== Methylacetoacetic acid ==

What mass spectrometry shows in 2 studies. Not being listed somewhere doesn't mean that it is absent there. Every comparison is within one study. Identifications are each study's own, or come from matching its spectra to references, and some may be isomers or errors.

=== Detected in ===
saliva (Homo sapiens)	1 study
neural progenitor cells (Homo sapiens)	1 study
iPSC-derived forebrain neurons (Homo sapiens)	1 study
iPSC-derived forebrain excitatory neurons (Homo sapiens)	1 study